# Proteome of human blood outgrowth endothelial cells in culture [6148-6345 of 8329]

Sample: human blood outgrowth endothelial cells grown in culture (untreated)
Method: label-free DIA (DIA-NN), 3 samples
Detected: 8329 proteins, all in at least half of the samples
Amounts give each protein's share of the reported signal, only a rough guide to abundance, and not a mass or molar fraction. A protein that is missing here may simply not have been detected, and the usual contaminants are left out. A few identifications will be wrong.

| rank | gene name | share (ppm) | seen in |
| --- | --- | --- | --- |
| 6148 | GARRE1 | 5.5 | 3/3 |
| 6149 | DDA1 | 5.5 | 3/3 |
| 6150 | DNLZ | 5.5 | 3/3 |
| 6151 | CYSTM1 | 5.5 | 3/3 |
| 6152 | GFOD1 | 5.5 | 3/3 |
| 6153 | PHKG2 | 5.5 | 3/3 |
| 6154 | CRTC2 | 5.5 | 3/3 |
| 6155 | LYSMD3 | 5.5 | 3/3 |
| 6156 | CASTOR2 | 5.5 | 3/3 |
| 6157 | BRAF | 5.5 | 3/3 |
| 6158 | SPDL1 | 5.5 | 3/3 |
| 6159 | TUT7 | 5.5 | 3/3 |
| 6160 | SUCO | 5.5 | 3/3 |
| 6161 | SLMAP | 5.5 | 3/3 |
| 6162 | DMWD | 5.5 | 3/3 |
| 6163 | C2orf49 | 5.5 | 3/3 |
| 6164 | EBAG9 | 5.5 | 3/3 |
| 6165 | HACD2 | 5.4 | 3/3 |
| 6166 | ZDHHC6 | 5.4 | 3/3 |
| 6167 | NOX4 | 5.4 | 3/3 |
| 6168 | MTA3 | 5.4 | 3/3 |
| 6169 | C1GALT1C1 | 5.4 | 3/3 |
| 6170 | ZNF800 | 5.4 | 3/3 |
| 6171 | DGAT1 | 5.4 | 3/3 |
| 6172 | ATG12 | 5.4 | 3/3 |
| 6173 | KCTD16 | 5.4 | 3/3 |
| 6174 | SH2B3 | 5.4 | 3/3 |
| 6175 | TAF8 | 5.4 | 3/3 |
| 6176 | PRKAB2 | 5.4 | 3/3 |
| 6177 | WWC2 | 5.4 | 3/3 |
| 6178 | IL17RC | 5.4 | 3/3 |
| 6179 | KIT | 5.4 | 3/3 |
| 6180 | MLYCD | 5.4 | 3/3 |
| 6181 | PSEN1 | 5.4 | 3/3 |
| 6182 | THSD7A | 5.4 | 3/3 |
| 6183 | BMP4 | 5.4 | 3/3 |
| 6184 | TBC1D7 | 5.4 | 3/3 |
| 6185 | MTUS1 | 5.4 | 3/3 |
| 6186 | GLE1 | 5.4 | 3/3 |
| 6187 | NCOR1 | 5.4 | 3/3 |
| 6188 | PEX16 | 5.4 | 3/3 |
| 6189 | CHD8 | 5.4 | 3/3 |
| 6190 | RANGRF | 5.3 | 3/3 |
| 6191 | NCKAP5L | 5.3 | 3/3 |
| 6192 | ACTN2 | 5.3 | 3/3 |
| 6193 | NCOA3 | 5.3 | 3/3 |
| 6194 | SIN3B | 5.3 | 3/3 |
| 6195 | TRPV4 | 5.3 | 3/3 |
| 6196 | PKN3 | 5.3 | 3/3 |
| 6197 | NSUN5 | 5.3 | 3/3 |
| 6198 | ANKRD54 | 5.3 | 3/3 |
| 6199 | DDX60 | 5.3 | 3/3 |
| 6200 | HOOK2 | 5.3 | 3/3 |
| 6201 | RNASE1 | 5.3 | 3/3 |
| 6202 | PDZD8 | 5.3 | 3/3 |
| 6203 | TMSB15A/TMSB15B | 5.3 | 2/3 |
| 6204 | RCHY1 | 5.3 | 3/3 |
| 6205 | SETX | 5.3 | 3/3 |
| 6206 | GPC1 | 5.3 | 3/3 |
| 6207 | TBXAS1 | 5.3 | 3/3 |
| 6208 | CCND2 | 5.3 | 3/3 |
| 6209 | MTRR | 5.3 | 3/3 |
| 6210 | CHST1 | 5.3 | 3/3 |
| 6211 | PRKCI | 5.3 | 3/3 |
| 6212 | REEP6 | 5.3 | 3/3 |
| 6213 | EIF4ENIF1 | 5.3 | 3/3 |
| 6214 | CCDC85B | 5.3 | 3/3 |
| 6215 | HINT3 | 5.3 | 3/3 |
| 6216 | AP5B1 | 5.3 | 3/3 |
| 6217 | DTX3L | 5.3 | 3/3 |
| 6218 | B9D1 | 5.3 | 3/3 |
| 6219 | KTI12 | 5.3 | 3/3 |
| 6220 | PLK1 | 5.3 | 3/3 |
| 6221 | SPAG1 | 5.2 | 3/3 |
| 6222 | RBM45 | 5.2 | 3/3 |
| 6223 | KLHL13 | 5.2 | 2/3 |
| 6224 | TEX2 | 5.2 | 3/3 |
| 6225 | MSMO1 | 5.2 | 3/3 |
| 6226 | MGAT5 | 5.2 | 3/3 |
| 6227 | SLC4A10 | 5.2 | 3/3 |
| 6228 | CASP2 | 5.2 | 3/3 |
| 6229 | FLCN | 5.2 | 3/3 |
| 6230 | DENND4A | 5.2 | 3/3 |
| 6231 | WIZ | 5.2 | 3/3 |
| 6232 | MRPS18C | 5.2 | 3/3 |
| 6233 | NDOR1 | 5.2 | 3/3 |
| 6234 | CCNT2 | 5.2 | 3/3 |
| 6235 | CCDC85C | 5.2 | 3/3 |
| 6236 | DHRS3 | 5.2 | 3/3 |
| 6237 | FAM98C | 5.2 | 3/3 |
| 6238 | RPS6KB2 | 5.2 | 3/3 |
| 6239 | MLX | 5.2 | 3/3 |
| 6240 | CFAP298 | 5.2 | 3/3 |
| 6241 | TAF4 | 5.2 | 3/3 |
| 6242 | TNFRSF1A | 5.2 | 3/3 |
| 6243 | PRUNE1 | 5.2 | 3/3 |
| 6244 | OAS2 | 5.2 | 3/3 |
| 6245 | CETN3 | 5.2 | 3/3 |
| 6246 | POLR3B | 5.2 | 3/3 |
| 6247 | NUDT1 | 5.2 | 3/3 |
| 6248 | IFT70A/IFT70B | 5.2 | 3/3 |
| 6249 | MFSD8 | 5.1 | 3/3 |
| 6250 | MED6 | 5.1 | 3/3 |
| 6251 | KAT7 | 5.1 | 3/3 |
| 6252 | SOX7 | 5.1 | 3/3 |
| 6253 | THBS3 | 5.1 | 3/3 |
| 6254 | KIF11 | 5.1 | 3/3 |
| 6255 | FAM8A1 | 5.1 | 3/3 |
| 6256 | WASF1 | 5.1 | 3/3 |
| 6257 | BRD1 | 5.1 | 3/3 |
| 6258 | DLG5 | 5.1 | 3/3 |
| 6259 | GDPD1 | 5.1 | 3/3 |
| 6260 | TMEM59 | 5.1 | 3/3 |
| 6261 | ANKRD28 | 5.1 | 3/3 |
| 6262 | DTNB/DTNA | 5.1 | 3/3 |
| 6263 | MET | 5.1 | 3/3 |
| 6264 | RRN3 | 5.1 | 3/3 |
| 6265 | THEMIS2 | 5.1 | 3/3 |
| 6266 | ST3GAL2 | 5.1 | 3/3 |
| 6267 | ZNF143 | 5.1 | 3/3 |
| 6268 | CHIC2 | 5.1 | 3/3 |
| 6269 | PBX3 | 5.1 | 3/3 |
| 6270 | GPSM3 | 5.1 | 3/3 |
| 6271 | IP6K1 | 5.1 | 3/3 |
| 6272 | D2HGDH | 5.1 | 3/3 |
| 6273 | RBIS | 5.1 | 3/3 |
| 6274 | ARL6 | 5.1 | 3/3 |
| 6275 | ANKRD11 | 5.1 | 3/3 |
| 6276 | CLK3 | 5.1 | 3/3 |
| 6277 | CHAC2 | 5.1 | 3/3 |
| 6278 | DFFB | 5.1 | 3/3 |
| 6279 | MAPKBP1 | 5.1 | 3/3 |
| 6280 | ARHGAP21 | 5.1 | 3/3 |
| 6281 | GINS4 | 5 | 3/3 |
| 6282 | SFXN4 | 5 | 3/3 |
| 6283 | ZFYVE9 | 5 | 3/3 |
| 6284 | ZGPAT | 5 | 3/3 |
| 6285 | TNK2 | 5 | 3/3 |
| 6286 | AP4S1 | 5 | 3/3 |
| 6287 | OCLN | 5 | 3/3 |
| 6288 | DAXX | 5 | 3/3 |
| 6289 | DMAP1 | 5 | 3/3 |
| 6290 | NDUFAF1 | 5 | 3/3 |
| 6291 | ARHGAP22 | 5 | 3/3 |
| 6292 | MRM1 | 5 | 3/3 |
| 6293 | ZCRB1 | 5 | 3/3 |
| 6294 | B4GALT5 | 5 | 3/3 |
| 6295 | TREX1 | 5 | 3/3 |
| 6296 | ASB6 | 5 | 3/3 |
| 6297 | CREBBP | 5 | 3/3 |
| 6298 | BNIP3 | 5 | 3/3 |
| 6299 | NFYA | 5 | 3/3 |
| 6300 | CCDC102A | 5 | 3/3 |
| 6301 | CACTIN | 5 | 3/3 |
| 6302 | PDE4DIP | 5 | 3/3 |
| 6303 | TXNIP | 5 | 3/3 |
| 6304 | PHLDA2 | 5 | 3/3 |
| 6305 | TXLNG | 5 | 3/3 |
| 6306 | CNOT8 | 5 | 3/3 |
| 6307 | TRMT10A | 4.9 | 3/3 |
| 6308 | SORT1 | 4.9 | 3/3 |
| 6309 | SLIT2 | 4.9 | 2/3 |
| 6310 | PIK3CB | 4.9 | 3/3 |
| 6311 | NUBPL | 4.9 | 3/3 |
| 6312 | ALDH1L2 | 4.9 | 3/3 |
| 6313 | ZMYND11 | 4.9 | 3/3 |
| 6314 | TEAD4 | 4.9 | 2/3 |
| 6315 | PICK1 | 4.9 | 3/3 |
| 6316 | MED21 | 4.9 | 3/3 |
| 6317 | RNF113A | 4.9 | 3/3 |
| 6318 | POM121 | 4.9 | 3/3 |
| 6319 | TAF6L | 4.9 | 3/3 |
| 6320 | GPN2 | 4.9 | 3/3 |
| 6321 | NUP210 | 4.9 | 3/3 |
| 6322 | BICD1 | 4.9 | 3/3 |
| 6323 | APBB1 | 4.9 | 3/3 |
| 6324 | GEMIN2 | 4.9 | 3/3 |
| 6325 | IL17RA | 4.9 | 3/3 |
| 6326 | RPAP2 | 4.9 | 3/3 |
| 6327 | NOM1 | 4.9 | 3/3 |
| 6328 | VPS9D1 | 4.9 | 3/3 |
| 6329 | PHF10 | 4.9 | 3/3 |
| 6330 | MKNK1 | 4.9 | 3/3 |
| 6331 | PRR14 | 4.9 | 3/3 |
| 6332 | GFPT2 | 4.9 | 3/3 |
| 6333 | ZFYVE26 | 4.9 | 3/3 |
| 6334 | RTKN | 4.9 | 3/3 |
| 6335 | HAUS6 | 4.9 | 3/3 |
| 6336 | FBXL20 | 4.9 | 3/3 |
| 6337 | CHSY1 | 4.9 | 3/3 |
| 6338 | RLIG1 | 4.9 | 3/3 |
| 6339 | CDYL | 4.8 | 3/3 |
| 6340 | ORC3 | 4.8 | 3/3 |
| 6341 | DHTKD1 | 4.8 | 3/3 |
| 6342 | FHIP1B | 4.8 | 3/3 |
| 6343 | GIPC3 | 4.8 | 3/3 |
| 6344 | LDLR | 4.8 | 3/3 |
| 6345 | IVNS1ABP | 4.8 | 3/3 |